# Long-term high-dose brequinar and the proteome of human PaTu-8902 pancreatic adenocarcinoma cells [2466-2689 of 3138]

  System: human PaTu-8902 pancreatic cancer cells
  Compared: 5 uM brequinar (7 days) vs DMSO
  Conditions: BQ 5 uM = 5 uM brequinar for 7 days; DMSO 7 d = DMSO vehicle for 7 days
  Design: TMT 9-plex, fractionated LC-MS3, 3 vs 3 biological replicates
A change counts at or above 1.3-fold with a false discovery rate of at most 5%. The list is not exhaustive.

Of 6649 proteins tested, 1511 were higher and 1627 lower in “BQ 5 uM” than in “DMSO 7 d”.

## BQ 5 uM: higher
Outer kinetochore KNL1 complex subunit KNL1 (KNL1): 1.4-fold, 3/3 agree; Poly(A) polymerase alpha (PAPOLA): 1.4-fold, 3/3 agree; Dehydrogenase/reductase SDR family member 13 (DHRS13): 1.4-fold, 3/3 agree; Transmembrane emp24 domain-containing protein 9 (TMED9): 1.4-fold, 3/3 agree; ATP synthase F(1) complex subunit alpha, mitochondrial (ATP5F1A): 1.4-fold, 3/3 agree; Lysophospholipase-like protein 1 (LYPLAL1): 1.4-fold, 3/3 agree; Transcription factor MafG (MAFG): 1.4-fold, 3/3 agree; DNA repair protein XRCC4 (XRCC4): 1.4-fold, 3/3 agree; Zinc finger CCHC domain-containing protein 17 (ZCCHC17): 1.4-fold, 3/3 agree; Histone-lysine N-methyltransferase 2B (KMT2B): 1.4-fold, 3/3 agree; Atlastin-3 (ATL3): 1.4-fold, 3/3 agree; Histone-lysine N-methyltransferase SETD1A (SETD1A): 1.4-fold, 3/3 agree; Beta-1,3-glucosyltransferase (B3GLCT): 1.4-fold, 3/3 agree.
H0YD69_HUMAN Microtubule-actin cross-linking factor 1, isoforms 1/2/3/5 (MACF1): 1.4-fold, 3/3 agree; Mitochondrial dynamics protein MIEF1 (MIEF1): 1.4-fold, 3/3 agree; mRNA cap guanine-N(7) methyltransferase (RNMT): 1.4-fold, 3/3 agree; Cysteine protease ATG4C (ATG4C): 1.4-fold, 3/3 agree; Sorbin and SH3 domain-containing protein 2 (SORBS2): 1.4-fold, 3/3 agree; Tyrosine-protein phosphatase non-receptor type 11 (PTPN11): 1.4-fold, 3/3 agree; Pseudouridine-5'-phosphatase (PUDP): 1.4-fold, 3/3 agree; Membrane-bound transcription factor site-2 protease (MBTPS2): 1.4-fold, 3/3 agree; 60 kDa heat shock protein, mitochondrial (HSPD1): 1.4-fold, 3/3 agree; Aconitate hydratase, mitochondrial (ACO2): 1.4-fold, 3/3 agree; Netrin receptor UNC5B (UNC5B): 1.4-fold, 3/3 agree; WD repeat domain phosphoinositide-interacting protein 3 (WDR45B): 1.4-fold, 3/3 agree; TBC1 domain family member 23 (TBC1D23): 1.4-fold, 3/3 agree.
Carboxypeptidase D (CPD): 1.4-fold, 3/3 agree; Vitamin K epoxide reductase complex subunit 1-like protein 1 (VKORC1L1): 1.4-fold, 3/3 agree; AF4/FMR2 family member 4 (AFF4): 1.4-fold, 3/3 agree; MHC class I polypeptide-related sequence B (MICB): 1.4-fold, 3/3 agree; Nuclear pore complex protein Nup214 (NUP214): 1.4-fold, 3/3 agree; Core histone macro-H2A.1 (MACROH2A1): 1.4-fold, 3/3 agree; GTP:AMP phosphotransferase AK3, mitochondrial (AK3): 1.4-fold, 3/3 agree; Transmembrane emp24 domain-containing protein 4 (TMED4): 1.4-fold, 3/3 agree; Epithelial discoidin domain-containing receptor 1 (DDR1): 1.4-fold, 3/3 agree; Sororin (CDCA5): 1.4-fold, 3/3 agree; MICOS complex subunit MIC27 (APOOL): 1.4-fold, 3/3 agree; Mitochondrial proton/calcium exchanger protein (LETM1): 1.4-fold, 3/3 agree; c-Myc-binding protein (MYCBP): 1.4-fold, 3/3 agree.
YTH domain-containing family protein 1 (YTHDF1): 1.4-fold, 3/3 agree; Rho guanine nucleotide exchange factor 17 (ARHGEF17): 1.4-fold, 3/3 agree; Methyl-CpG-binding domain protein 2 (MBD2): 1.4-fold, 3/3 agree; Solute carrier family 12 member 6 (SLC12A6): 1.4-fold, 3/3 agree; Krueppel-like factor 5 (KLF5): 1.4-fold, 3/3 agree; Mesencephalic astrocyte-derived neurotrophic factor (MANF): 1.4-fold, 3/3 agree; Low density lipoprotein receptor adapter protein 1 (LDLRAP1): 1.4-fold, 3/3 agree; Zinc transporter 6 (SLC30A6): 1.4-fold, 3/3 agree; Ribosomal protein S6 kinase alpha-3 (RPS6KA3): 1.4-fold, 3/3 agree; Arf-GAP domain and FG repeat-containing protein 2 (AGFG2): 1.4-fold, 3/3 agree; Protein O-GlcNAcase (OGA): 1.4-fold, 3/3 agree; Ras-related protein Rab-21 (RAB21): 1.4-fold, 3/3 agree; Collagen alpha-1(XVII) chain (COL17A1): 1.4-fold, 3/3 agree.
Lysosomal Pro-X carboxypeptidase (PRCP): 1.4-fold, 3/3 agree; Pyridoxal-dependent decarboxylase domain-containing protein 1 (PDXDC1): 1.4-fold, 3/3 agree; Xaa-Arg dipeptidase (PM20D2): 1.4-fold, 3/3 agree; Geminin (GMNN): 1.4-fold, 3/3 agree; ATP synthase peripheral stalk subunit OSCP, mitochondrial (ATP5PO): 1.4-fold, 3/3 agree; Paraspeckle component 1 (PSPC1): 1.4-fold, 3/3 agree; Thioredoxin-dependent peroxide reductase, mitochondrial (PRDX3): 1.4-fold, 3/3 agree; Protein FAM241B (FAM241B): 1.4-fold, 3/3 agree; Arf-GAP with Rho-GAP domain, ANK repeat and PH domain-containing protein 2 (ARAP2): 1.4-fold, 3/3 agree; Protein arginine N-methyltransferase 9 (PRMT9): 1.4-fold, 3/3 agree; 5'-deoxynucleotidase HDDC2 (HDDC2): 1.4-fold, 3/3 agree; Ribokinase (RBKS): 1.4-fold, 3/3 agree; Integrator complex subunit 13 (INTS13): 1.4-fold, 3/3 agree.
Damage-control phosphatase ARMT1 (ARMT1): 1.4-fold, 3/3 agree; A-kinase anchor protein 17A (AKAP17A): 1.4-fold, 3/3 agree; Pseudouridylate synthase RPUSD2 (RPUSD2): 1.4-fold, 3/3 agree; Nucleotide sugar transporter SLC35D1 (SLC35D1): 1.4-fold, 3/3 agree; Nesprin-3 (SYNE3): 1.4-fold, 3/3 agree; Acyl-coenzyme A thioesterase 11 (ACOT11): 1.4-fold, 3/3 agree; Transcription elongation factor 1 homolog (ELOF1): 1.4-fold, 3/3 agree; Mitochondrial Rho GTPase 1 (RHOT1): 1.4-fold, 3/3 agree; Probable ATP-dependent RNA helicase DDX60-like (DDX60L): 1.4-fold, 3/3 agree; Neurolysin, mitochondrial (NLN): 1.4-fold, 3/3 agree; Gamma-glutamylcyclotransferase (GGCT): 1.4-fold, 3/3 agree; DNA repair and recombination protein RAD54B (RAD54B): 1.4-fold, 3/3 agree; Vacuolar fusion protein CCZ1 homolog (CCZ1): 1.4-fold, 3/3 agree.
Paralemmin-1 (PALM): 1.4-fold, 3/3 agree; Syntaxin-16 (STX16): 1.4-fold, 3/3 agree; Etoposide-induced protein 2.4 homolog (EI24): 1.4-fold, 3/3 agree; Glycoprotein endo-alpha-1,2-mannosidase-like protein (MANEAL): 1.4-fold, 3/3 agree; LETM1 domain-containing protein 1 (LETMD1): 1.4-fold, 3/3 agree; Threonine--tRNA ligase 2, cytoplasmic (TARS3): 1.4-fold, 3/3 agree; Synaptosomal-associated protein 23 (SNAP23): 1.4-fold, 3/3 agree; Protein ABHD18 (ABHD18): 1.4-fold, 3/3 agree; NADH-ubiquinone oxidoreductase 75 kDa subunit, mitochondrial (NDUFS1): 1.4-fold, 3/3 agree; FACT complex subunit SPT16 (SUPT16H): 1.4-fold, 3/3 agree; CWF19-like protein 2 (CWF19L2): 1.4-fold, 3/3 agree; Zinc finger and BTB domain-containing protein 4 (ZBTB4): 1.4-fold, 3/3 agree; Transducin beta-like protein 2 (TBL2): 1.4-fold, 3/3 agree.
Acyl-coenzyme A thioesterase MBLAC2 (MBLAC2): 1.4-fold, 3/3 agree; LEM domain-containing protein 2 (LEMD2): 1.4-fold, 3/3 agree; ER lumen protein-retaining receptor 2 (KDELR2): 1.3-fold, 3/3 agree; Spermatogenesis-associated protein 20 (SPATA20): 1.3-fold, 3/3 agree; Transmembrane protease serine 4 (TMPRSS4): 1.3-fold, 3/3 agree; Polypeptide N-acetylgalactosaminyltransferase 3 (GALNT3): 1.3-fold, 3/3 agree; Far upstream element-binding protein 1 (FUBP1): 1.3-fold, 3/3 agree; Protein NipSnap homolog 2 (NIPSNAP2): 1.3-fold, 3/3 agree; Peroxisomal membrane protein 11B (PEX11B): 1.3-fold, 3/3 agree; Derlin-1 (DERL1): 1.3-fold, 3/3 agree; DNA-dependent metalloprotease SPRTN (SPRTN): 1.3-fold, 3/3 agree; Type 2 phosphatidylinositol 4,5-bisphosphate 4-phosphatase (PIP4P2): 1.3-fold, 3/3 agree; Interleukin-1 alpha (IL1A): 1.3-fold, 3/3 agree.
Coronin-7 (CORO7): 1.3-fold, 3/3 agree; Protein O-mannosyl-transferase 1 (POMT1): 1.3-fold, 3/3 agree; Cytidine deaminase (CDA): 1.3-fold, 3/3 agree; Argininosuccinate synthase (ASS1): 1.3-fold, 3/3 agree; Pseudouridylate synthase TRUB1 (TRUB1): 1.3-fold, 3/3 agree; Dolichyl-diphosphooligosaccharide--protein glycosyltransferase subunit KCP2 (KRTCAP2): 1.3-fold, 3/3 agree; MICOS complex subunit MIC25 (CHCHD6): 1.3-fold, 3/3 agree; Rho GTPase-activating protein 27 (ARHGAP27): 1.3-fold, 3/3 agree.

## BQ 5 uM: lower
Tropomyosin alpha-4 chain (TPM4): 1.4-fold, 3/3 agree; High affinity copper uptake protein 1 (SLC31A1): 1.4-fold, 3/3 agree; Large ribosomal subunit protein eL27 (RPL27): 1.4-fold, 3/3 agree; Mitochondrial ribosome-associated GTPase 1 (MTG1): 1.4-fold, 3/3 agree; E3 ubiquitin-protein ligase COP1 (COP1): 1.4-fold, 3/3 agree; ATP-binding cassette sub-family F member 2 (ABCF2): 1.4-fold, 3/3 agree; Histone-lysine N-methyltransferase, H3 lysine-36 specific (NSD1): 1.4-fold, 3/3 agree; E3 ubiquitin-protein ligase HUWE1 (HUWE1): 1.4-fold, 3/3 agree; tRNA dimethylallyltransferase (TRIT1): 1.4-fold, 3/3 agree; Serologically defined colon cancer antigen 8 (SDCCAG8): 1.4-fold, 3/3 agree; Tubulin-folding cofactor B (TBCB): 1.4-fold, 3/3 agree; WD repeat-containing protein 74 (WDR74): 1.4-fold, 3/3 agree; Eukaryotic translation initiation factor 5A-1 (EIF5A): 1.4-fold, 3/3 agree; Asparagine--tRNA ligase, cytoplasmic (NARS1): 1.4-fold, 3/3 agree; Kinesin-like protein KIF1C (KIF1C): 1.4-fold, 3/3 agree; Ubiquitin-like-conjugating enzyme ATG3 (ATG3): 1.4-fold, 3/3 agree; 12S rRNA N(4)-cytidine methyltransferase METTL15 (METTL15): 1.4-fold, 3/3 agree; Twinfilin-1 (TWF1): 1.4-fold, 3/3 agree; Putative small nuclear ribonucleoprotein G-like protein 15 (SNRPGP15): 1.4-fold, 3/3 agree; Pyrroline-5-carboxylate reductase 3 (PYCR3): 1.4-fold, 3/3 agree.
U5 small nuclear ribonucleoprotein 40 kDa protein (SNRNP40): 1.4-fold, 3/3 agree; Dynein light chain Tctex-type 1 (DYNLT1): 1.4-fold, 3/3 agree; UPF0488 protein C8orf33 (C8orf33): 1.4-fold, 3/3 agree; CMP-N-acetylneuraminate-beta-galactosamide-alpha-2,3-sialyltransferase 1 (ST3GAL1): 1.4-fold, 3/3 agree; Low-density lipoprotein receptor-related protein 12 (LRP12): 1.4-fold, 3/3 agree; Exostosin-2 (EXT2): 1.4-fold, 3/3 agree; RPAC2_HUMAN DNA-directed RNA polymerases I and III subunit RPAC2 (POLR1D): 1.4-fold, 3/3 agree; Polyadenylate-binding protein 4 (PABPC4): 1.4-fold, 3/3 agree; Thioredoxin domain-containing protein 9 (TXNDC9): 1.4-fold, 3/3 agree; Tyrosine-protein phosphatase non-receptor type 23 (PTPN23): 1.4-fold, 3/3 agree; Nucleolar protein 12 (NOL12): 1.4-fold, 3/3 agree; Large ribosomal subunit protein P2 (RPLP2): 1.4-fold, 3/3 agree; Mitochondrial peptide methionine sulfoxide reductase (MSRA): 1.4-fold, 3/3 agree; NADH dehydrogenase [ubiquinone] 1 alpha subcomplex assembly factor 3 (NDUFAF3): 1.4-fold, 3/3 agree; BAG family molecular chaperone regulator 3 (BAG3): 1.4-fold, 3/3 agree; Eukaryotic translation initiation factor 3 subunit F (EIF3F): 1.4-fold, 3/3 agree; Neugrin (NGRN): 1.4-fold, 3/3 agree; Focal adhesion kinase 1 (PTK2): 1.4-fold, 3/3 agree; All-trans-retinol 13,14-reductase (RETSAT): 1.4-fold, 3/3 agree; Lysosomal-associated transmembrane protein 4A (LAPTM4A): 1.4-fold, 3/3 agree.
DnaJ homolog subfamily C member 7 (DNAJC7): 1.4-fold, 3/3 agree; Zinc fingers and homeoboxes protein 1 (ZHX1): 1.4-fold, 3/3 agree; NADH dehydrogenase [ubiquinone] 1 beta subcomplex subunit 6 (NDUFB6): 1.4-fold, 3/3 agree; Probable RNA-binding protein 23 (RBM23): 1.4-fold, 3/3 agree; Alpha- and gamma-adaptin-binding protein p34 (AAGAB): 1.4-fold, 3/3 agree; Small nuclear ribonucleoprotein Sm D3 (SNRPD3): 1.4-fold, 3/3 agree; Histone-lysine N-methyltransferase NSD3 (NSD3): 1.4-fold, 3/3 agree; WD40 repeat-containing protein SMU1 (SMU1): 1.4-fold, 3/3 agree; Leucine-rich PPR motif-containing protein, mitochondrial (LRPPRC): 1.4-fold, 3/3 agree; Small kinetochore-associated protein (KNSTRN): 1.4-fold, 3/3 agree; DNA-directed RNA polymerases I, II, and III subunit RPABC5 (POLR2L): 1.4-fold, 3/3 agree; E3 ubiquitin-protein ligase rififylin (RFFL): 1.4-fold, 3/3 agree; Ubiquitin carboxyl-terminal hydrolase 1 (USP1): 1.4-fold, 3/3 agree; Eukaryotic translation initiation factor 3 subunit L (EIF3L): 1.4-fold, 3/3 agree; NudC domain-containing protein 2 (NUDCD2): 1.4-fold, 3/3 agree; Vinculin (VCL): 1.4-fold, 3/3 agree; F-box only protein 28 (FBXO28): 1.4-fold, 3/3 agree; Tyrosine-protein kinase JAK1 (JAK1): 1.4-fold, 3/3 agree; Protein Red (IK): 1.4-fold, 3/3 agree; Nondiscriminating glutamyl-tRNA synthetase EARS2, mitochondrial (EARS2): 1.4-fold, 3/3 agree.
Transcriptional coactivator YAP1 (YAP1): 1.4-fold, 3/3 agree; DNA repair protein RAD52 homolog (RAD52): 1.4-fold, 3/3 agree; Cytotoxic granule associated RNA binding protein TIA1 (TIA1): 1.4-fold, 3/3 agree; Telomeric repeat-binding factor 1 (TERF1): 1.4-fold, 3/3 agree; Nardilysin (NRDC): 1.4-fold, 3/3 agree; Calretinin (CALB2): 1.4-fold, 3/3 agree; Matrix metalloproteinase-15 (MMP15): 1.4-fold, 3/3 agree; E9PR30_HUMAN 40S ribosomal protein S30 (FAU): 1.4-fold, 3/3 agree; Serine/threonine-protein phosphatase 4 regulatory subunit 1 (PPP4R1): 1.4-fold, 3/3 agree; StAR-related lipid transfer protein 9 (STARD9): 1.4-fold, 3/3 agree; Frizzled-7 (FZD7): 1.4-fold, 3/3 agree; RNA-binding protein 42 (RBM42): 1.4-fold, 3/3 agree; Pachytene checkpoint protein 2 homolog (TRIP13): 1.4-fold, 3/3 agree; Frizzled-1 (FZD1): 1.4-fold, 3/3 agree; Probable ATP-dependent RNA helicase DDX5 (DDX5): 1.4-fold, 3/3 agree; Eukaryotic translation initiation factor 4 gamma 3 (EIF4G3): 1.4-fold, 3/3 agree; Engulfment and cell motility protein 2 (ELMO2): 1.4-fold, 3/3 agree; TraB domain-containing protein (TRABD): 1.4-fold, 3/3 agree; Glutamyl-tRNA(Gln) amidotransferase subunit A, mitochondrial (QRSL1): 1.4-fold, 3/3 agree; Multiple inositol polyphosphate phosphatase 1 (MINPP1): 1.4-fold, 3/3 agree.
Transgelin-2 (TAGLN2): 1.4-fold, 3/3 agree; Disco-interacting protein 2 homolog A (DIP2A): 1.4-fold, 3/3 agree; Huntingtin (HTT): 1.4-fold, 3/3 agree; Structural maintenance of chromosomes protein 4 (SMC4): 1.4-fold, 3/3 agree; ADP-ribosylation factor-binding protein GGA2 (GGA2): 1.4-fold, 3/3 agree; CTTNBP2 N-terminal-like protein (CTTNBP2NL): 1.4-fold, 3/3 agree; Isoleucine--tRNA ligase, cytoplasmic (IARS1): 1.4-fold, 3/3 agree; Programmed cell death protein 10 (PDCD10): 1.4-fold, 3/3 agree; BRISC and BRCA1-A complex member 1 (BABAM1): 1.4-fold, 3/3 agree; Zinc finger protein 644 (ZNF644): 1.4-fold, 3/3 agree; Alpha-parvin (PARVA): 1.4-fold, 3/3 agree; 116 kDa U5 small nuclear ribonucleoprotein component (EFTUD2): 1.4-fold, 3/3 agree; Protein Jade-1 (JADE1): 1.4-fold, 3/3 agree; CD151 antigen (CD151): 1.4-fold, 3/3 agree; Vacuolar protein sorting-associated protein 51 homolog (VPS51): 1.4-fold, 3/3 agree; Transmembrane ascorbate-dependent reductase CYB561 (CYB561): 1.4-fold, 3/3 agree; Guanine nucleotide-binding protein G(q) subunit alpha (GNAQ): 1.4-fold, 3/3 agree; Rho GTPase-activating protein 5 (ARHGAP5): 1.4-fold, 3/3 agree; Eukaryotic translation initiation factor 3 subunit K (EIF3K): 1.4-fold, 3/3 agree; G patch domain-containing protein 4 (GPATCH4): 1.4-fold, 3/3 agree.
Palmitoyltransferase ZDHHC17 (ZDHHC17): 1.4-fold, 3/3 agree; Islet cell autoantigen 1 (ICA1): 1.4-fold, 3/3 agree; Neurobeachin (NBEA): 1.4-fold, 3/3 agree; Epidermal growth factor receptor (EGFR): 1.4-fold, 3/3 agree; Adrenocortical dysplasia protein homolog (ACD): 1.4-fold, 3/3 agree; Protein phosphatase 1F (PPM1F): 1.4-fold, 3/3 agree; Coiled-coil domain-containing protein 167 (CCDC167): 1.4-fold, 3/3 agree; DNA-directed RNA polymerase III subunit RPC10 (POLR3K): 1.4-fold, 3/3 agree; PRKR-interacting protein 1 (PRKRIP1): 1.4-fold, 3/3 agree; Mothers against decapentaplegic homolog 2 (SMAD2): 1.4-fold, 3/3 agree; CCR4-NOT transcription complex subunit 2 (CNOT2): 1.4-fold, 3/3 agree; Kinesin-1 heavy chain (KIF5B): 1.4-fold, 3/3 agree.